Title: APM1 (AP-1 complex subunit mu-1-I) in Saccharomyces cerevisiae

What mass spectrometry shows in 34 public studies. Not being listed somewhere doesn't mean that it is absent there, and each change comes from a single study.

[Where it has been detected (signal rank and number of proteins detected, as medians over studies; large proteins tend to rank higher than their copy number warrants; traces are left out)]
cultured cells	#2100 of 3800 (31 studies, middle half 1900 to 2300)

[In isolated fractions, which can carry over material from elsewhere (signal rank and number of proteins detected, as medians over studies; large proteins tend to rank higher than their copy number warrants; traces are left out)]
cultured cells, chromatin	#900 of 4000 (1 study)

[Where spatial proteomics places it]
golgi apparatus (UniProt gives cytoplasmic vesicle and clathrin-coated vesicle membrane)	yeast cells
Golgi apparatus (UniProt gives cytoplasmic vesicle and clathrin-coated vesicle membrane)	yeast cells

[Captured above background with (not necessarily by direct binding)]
anti-GFP pull-downs from rapamycin-treated Saccharomyces cerevisiae cells; eGFP-Atg8 pull-down (wild-type Ede1) vs untagged control: 19x (n=4)

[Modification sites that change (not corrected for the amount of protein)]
T161 phosphorylation (Q00776): Saccharomyces cerevisiae cells grown in SD medium; 8 days of starvation vs exponential growth, both untreated: quantified only in day 8 untreated (n=3)